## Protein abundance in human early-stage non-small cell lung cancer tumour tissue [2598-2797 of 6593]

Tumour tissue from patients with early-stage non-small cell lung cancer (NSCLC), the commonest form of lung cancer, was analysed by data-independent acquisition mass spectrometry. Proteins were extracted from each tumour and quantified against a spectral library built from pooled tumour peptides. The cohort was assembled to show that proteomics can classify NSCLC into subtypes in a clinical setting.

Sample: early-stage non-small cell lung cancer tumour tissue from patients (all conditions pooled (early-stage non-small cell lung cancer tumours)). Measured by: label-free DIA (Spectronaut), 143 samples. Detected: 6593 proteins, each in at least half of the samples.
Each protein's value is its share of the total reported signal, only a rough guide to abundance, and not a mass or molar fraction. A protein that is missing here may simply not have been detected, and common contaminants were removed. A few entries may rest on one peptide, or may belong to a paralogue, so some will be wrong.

PET100 (Protein PET100 homolog, mitochondrial): 26 ppm; MRTO4 (mRNA turnover protein 4 homolog): 26 ppm; STAM (Signal transducing adapter molecule 1): 26 ppm; NHERF2 (Na(+)/H(+) exchange regulatory cofactor NHE-RF2): 26 ppm; HMGCL (Hydroxymethylglutaryl-CoA lyase, mitochondrial): 26 ppm; SMU1 (WD40 repeat-containing protein SMU1): 26 ppm; DCK (Deoxycytidine kinase): 26 ppm; IRF2BP2 (Interferon regulatory factor 2-binding protein 2): 26 ppm; U2AF1 (Splicing factor U2AF 35 kDa subunit): 26 ppm; MAPRE3 (Microtubule-associated protein RP/EB family member 3): 26 ppm; PDHX (Pyruvate dehydrogenase protein X component, mitochondrial): 26 ppm; PRR14L (Protein PRR14L): 26 ppm; REXO2 (Oligoribonuclease, mitochondrial): 26 ppm; DENND10 (DENN domain-containing protein 10): 26 ppm; RBM15 (RNA-binding protein 15): 26 ppm; CPSF2 (Cleavage and polyadenylation specificity factor subunit 2): 26 ppm; AP1S2 (AP-1 complex subunit sigma-2): 26 ppm; ARHGAP18 (Rho GTPase-activating protein 18): 26 ppm; S100A10 (Protein S100-A10): 26 ppm; LUC7L (Putative RNA-binding protein Luc7-like 1): 26 ppm; YY1 (Transcriptional repressor protein YY1): 26 ppm; CARMIL1 (F-actin-uncapping protein LRRC16A): 26 ppm; SLFN5 (Schlafen family member 5): 26 ppm; LRRC41 (Leucine-rich repeat-containing protein 41): 26 ppm; MCM3 (DNA replication licensing factor MCM3): 26 ppm; SLC39A14 (Metal cation symporter ZIP14): 26 ppm; MRPL16 (Large ribosomal subunit protein uL16m): 26 ppm; SGSH (N-sulphoglucosamine sulphohydrolase): 26 ppm.
CPN1 (Carboxypeptidase N catalytic chain): 26 ppm; HDAC6 (Protein deacetylase HDAC6): 26 ppm; FHL3 (Four and a half LIM domains protein 3): 26 ppm; BIRC6 (Dual E2 ubiquitin-conjugating enzyme/E3 ubiquitin-protein ligase BIRC6): 26 ppm; MRPS23 (Small ribosomal subunit protein mS23): 26 ppm; ITGA2 (Integrin alpha-2): 26 ppm; RDH14 (Retinol dehydrogenase 14): 26 ppm; KIFAP3 (Kinesin-associated protein 3): 26 ppm; ITGA5 (Integrin alpha-5): 26 ppm; FKBP15 (FK506-binding protein 15): 26 ppm; U2SURP (U2 snRNP-associated SURP motif-containing protein): 26 ppm; SYT1 (Synaptotagmin-1): 26 ppm; EXOSC1 (Exosome complex component CSL4): 26 ppm; COX20 (Cytochrome c oxidase assembly protein COX20, mitochondrial): 26 ppm; HSD17B8 ((3R)-3-hydroxyacyl-CoA dehydrogenase): 26 ppm; THOC5 (THO complex subunit 5): 26 ppm; PDLIM2 (PDZ and LIM domain protein 2): 26 ppm; ABCA1 (Phospholipid-transporting ATPase ABCA1): 26 ppm; PRKAA1 (5'-AMP-activated protein kinase catalytic subunit alpha-1): 26 ppm; PREB (Guanine nucleotide-exchange factor SEC12): 26 ppm; NDRG3 (Protein NDRG3): 26 ppm; GRSF1 (G-rich sequence factor 1): 26 ppm; CYBC1 (Cytochrome b-245 chaperone 1): 26 ppm; POLR2C (DNA-directed RNA polymerase II subunit RPB3): 26 ppm; PDE5A (cGMP-specific 3',5'-cyclic phosphodiesterase): 26 ppm; THY1 (Thy-1 membrane glycoprotein): 26 ppm; MGAT2 (Alpha-1,6-mannosyl-glycoprotein 2-beta-N-acetylglucosaminyltransferase): 26 ppm; IGF2BP2 (Insulin-like growth factor 2 mRNA-binding protein 2): 26 ppm.
STAB1 (Stabilin-1): 26 ppm; TFPI (Tissue factor pathway inhibitor): 26 ppm; LYPLA2 (Acyl-protein thioesterase 2): 26 ppm; DMTF1 (Cyclin-D-binding Myb-like transcription factor 1): 26 ppm; ZNF326 (DBIRD complex subunit ZNF326): 26 ppm; RABL3 (Rab-like protein 3): 26 ppm; ACSS1 (Acetyl-coenzyme A synthetase 2-like, mitochondrial): 26 ppm; LUZP1 (Leucine zipper protein 1): 25 ppm; WFS1 (Wolframin): 25 ppm; ABRACL (Costars family protein ABRACL): 25 ppm; TMEM263 (Transmembrane protein 263): 25 ppm; MRPL9 (Large ribosomal subunit protein bL9m): 25 ppm; CARM1 (Histone-arginine methyltransferase CARM1): 25 ppm; SUSD2 (Sushi domain-containing protein 2): 25 ppm; IGKV6-21 (Immunoglobulin kappa variable 6-21): 25 ppm; PFDN1 (Prefoldin subunit 1): 25 ppm; TIMP2 (Metalloproteinase inhibitor 2): 25 ppm; NFKB1 (Nuclear factor NF-kappa-B p105 subunit): 25 ppm; EXOC1 (Exocyst complex component 1): 25 ppm; EIF1/EIF1B (Eukaryotic translation initiation factor 1): 25 ppm; HIKESHI (Protein Hikeshi): 25 ppm; ARHGEF2 (Rho guanine nucleotide exchange factor 2): 25 ppm; EIF3H (Eukaryotic translation initiation factor 3 subunit H): 25 ppm; MEMO1 (Protein MEMO1): 25 ppm; RABGGTA (Geranylgeranyl transferase type-2 subunit alpha): 25 ppm; TXN2 (Thioredoxin, mitochondrial): 25 ppm; MGP (Matrix Gla protein): 25 ppm; CA3 (Carbonic anhydrase 3): 25 ppm.
INPP5B (Type II inositol 1,4,5-trisphosphate 5-phosphatase): 25 ppm; OLFML3 (Olfactomedin-like protein 3): 25 ppm; TIMM17A (Mitochondrial import inner membrane translocase subunit Tim17-A): 25 ppm; CLIC3 (Chloride intracellular channel protein 3): 25 ppm; LAD1 (Ladinin-1): 25 ppm; PARVG (Gamma-parvin): 25 ppm; ORMDL3 (ORM1-like protein 3): 25 ppm; EMC8 (ER membrane protein complex subunit 8): 25 ppm; CGNL1 (Cingulin-like protein 1): 25 ppm; TRIP6 (Thyroid receptor-interacting protein 6): 25 ppm; GNL3 (Guanine nucleotide-binding protein-like 3): 25 ppm; SMARCE1 (SWI/SNF-related matrix-associated actin-dependent regulator of chromatin subfamily E member 1): 25 ppm; EVL (Ena/VASP-like protein): 25 ppm; CD58 (Lymphocyte function-associated antigen 3): 25 ppm; MAGT1 (Dolichyl-diphosphooligosaccharide--protein glycosyltransferase subunit MAGT1): 25 ppm; AGFG1 (Arf-GAP domain and FG repeat-containing protein 1): 25 ppm; PCCB (Propionyl-CoA carboxylase beta chain, mitochondrial): 25 ppm; CCDC93 (Coiled-coil domain-containing protein 93): 25 ppm; GALNT1 (Polypeptide N-acetylgalactosaminyltransferase 1): 25 ppm; EXOC5 (Exocyst complex component 5): 25 ppm; IGKV6D-21/IGKV6D-41 (Immunoglobulin kappa variable 6D-21): 25 ppm; RIDA (2-iminobutanoate/2-iminopropanoate deaminase): 25 ppm; GOLPH3L (Golgi phosphoprotein 3-like): 25 ppm; ANKFY1 (Rabankyrin-5): 25 ppm; HAT1 (Histone acetyltransferase type B catalytic subunit): 25 ppm; DAB2 (Disabled homolog 2): 25 ppm; ALOX5 (Polyunsaturated fatty acid 5-lipoxygenase): 25 ppm; SEPTIN3 (Neuronal-specific septin-3): 25 ppm.
OGFR (Opioid growth factor receptor): 25 ppm; XPO7 (Exportin-7): 25 ppm; LTC4S (Leukotriene C4 synthase): 25 ppm; PCNP (PEST proteolytic signal-containing nuclear protein): 25 ppm; TRAPPC4 (Trafficking protein particle complex subunit 4): 25 ppm; GBF1 (Golgi-specific brefeldin A-resistance guanine nucleotide exchange factor 1): 25 ppm; NFYB (Nuclear transcription factor Y subunit beta): 25 ppm; BAZ2A (Bromodomain adjacent to zinc finger domain protein 2A): 25 ppm; EMC10 (ER membrane protein complex subunit 10): 25 ppm; ERGIC2 (Endoplasmic reticulum-Golgi intermediate compartment protein 2): 25 ppm; SRRT (Serrate RNA effector molecule homolog): 25 ppm; MRPL21 (Large ribosomal subunit protein bL21m): 25 ppm; NCS1 (Neuronal calcium sensor 1): 25 ppm; NBN (Nibrin): 25 ppm; NME1 (Nucleoside diphosphate kinase A): 25 ppm; TGFB1I1 (Transforming growth factor beta-1-induced transcript 1 protein): 24 ppm; MAN2B1 (Lysosomal alpha-mannosidase): 24 ppm; RRS1 (Ribosome biogenesis regulatory protein homolog): 24 ppm; DHCR7 (7-dehydrocholesterol reductase): 24 ppm; ARFGAP1 (ADP-ribosylation factor GTPase-activating protein 1): 24 ppm; RAB13 (Ras-related protein Rab-13): 24 ppm; FTSJ3 (pre-rRNA 2'-O-ribose RNA methyltransferase FTSJ3): 24 ppm; ALOX15B (Polyunsaturated fatty acid lipoxygenase ALOX15B): 24 ppm; MYO9B (Unconventional myosin-IXb): 24 ppm; EEFSEC (Selenocysteine-specific elongation factor): 24 ppm; NDUFAF2 (NADH dehydrogenase [ubiquinone] 1 alpha subcomplex assembly factor 2): 24 ppm; PPP4R2 (Serine/threonine-protein phosphatase 4 regulatory subunit 2): 24 ppm; IST1 (IST1 homolog): 24 ppm.
EHBP1L1 (EH domain-binding protein 1-like protein 1): 24 ppm; CAV2 (Caveolin-2): 24 ppm; CFL2 (Cofilin-2): 24 ppm; NIP7 (60S ribosome subunit biogenesis protein NIP7 homolog): 24 ppm; VMP1 (Vacuole membrane protein 1): 24 ppm; TESC (Calcineurin B homologous protein 3): 24 ppm; HLA-DPA1 (HLA class II histocompatibility antigen, DP alpha 1 chain): 24 ppm; PRMT3 (Protein arginine N-methyltransferase 3): 24 ppm; GLRX5 (Glutaredoxin-related protein 5, mitochondrial): 24 ppm; LEMD3 (Inner nuclear membrane protein Man1): 24 ppm; SIGLEC9 (Sialic acid-binding Ig-like lectin 9): 24 ppm; SEC11C (Signal peptidase complex catalytic subunit SEC11C): 24 ppm; NCAPH2 (Condensin-2 complex subunit H2): 24 ppm; TRAPPC2L (Trafficking protein particle complex subunit 2-like protein): 24 ppm; NADK2 (NAD kinase 2, mitochondrial): 24 ppm; BTRC (F-box/WD repeat-containing protein 1A): 24 ppm; MPP1 (55 kDa erythrocyte membrane protein): 24 ppm; FARP1 (FERM, ARHGEF and pleckstrin domain-containing protein 1): 24 ppm; WDR44 (WD repeat-containing protein 44): 24 ppm; RBM15B (Putative RNA-binding protein 15B): 24 ppm; RFT1 (Man(5)GlcNAc(2)-PP-dolichol translocation protein RFT1): 24 ppm; UBE3A (Ubiquitin-protein ligase E3A): 24 ppm; AFDN (Afadin): 24 ppm; NUP160 (Nuclear pore complex protein Nup160): 24 ppm; SLIRP (SRA stem-loop-interacting RNA-binding protein, mitochondrial): 24 ppm; NDUFA12 (NADH dehydrogenase [ubiquinone] 1 alpha subcomplex subunit 12): 24 ppm; SHTN1 (Shootin-1): 24 ppm; URM1 (Ubiquitin-related modifier 1): 24 ppm.
GPS1 (COP9 signalosome complex subunit 1): 24 ppm; SCOC (Short coiled-coil protein): 24 ppm; CYRIA (CYFIP-related Rac1 interactor A): 24 ppm; SELENOF (Selenoprotein F): 24 ppm; SLC25A18 (Mitochondrial glutamate carrier 2): 24 ppm; PSTPIP2 (Proline-serine-threonine phosphatase-interacting protein 2): 24 ppm; DRAP1 (Dr1-associated corepressor): 24 ppm; FDX1 (Adrenodoxin, mitochondrial): 24 ppm; NXF1 (Nuclear RNA export factor 1): 24 ppm; PPP1R9B (Neurabin-2): 24 ppm; IGLV1-47 (Immunoglobulin lambda variable 1-47): 24 ppm; MTFP1 (Mitochondrial fission process protein 1): 24 ppm; TGFBRAP1 (Transforming growth factor-beta receptor-associated protein 1): 24 ppm; PODXL (Podocalyxin): 24 ppm; OAS2 (2'-5'-oligoadenylate synthase 2): 24 ppm; TBCA (Tubulin-specific chaperone A): 24 ppm; AGR3 (Anterior gradient protein 3): 24 ppm; ARRB2 (Beta-arrestin-2): 24 ppm; DCAF7 (DDB1- and CUL4-associated factor 7): 24 ppm; CBR3 (Carbonyl reductase [NADPH] 3): 24 ppm; MMP2 (72 kDa type IV collagenase): 24 ppm; MSH2 (DNA mismatch repair protein Msh2): 24 ppm; NUP214 (Nuclear pore complex protein Nup214): 24 ppm; SDC4 (Syndecan-4): 24 ppm; MCU (Calcium uniporter protein, mitochondrial): 24 ppm; CNOT2 (CCR4-NOT transcription complex subunit 2): 24 ppm; PCCA (Propionyl-CoA carboxylase alpha chain, mitochondrial): 24 ppm; MFSD1 (Lysosomal dipeptide transporter MFSD1): 24 ppm.
OGA (Protein O-GlcNAcase): 24 ppm; PARP9 (Protein mono-ADP-ribosyltransferase PARP9): 24 ppm; DNAJB6 (DnaJ homolog subfamily B member 6): 23 ppm; GIT1 (ARF GTPase-activating protein GIT1): 23 ppm.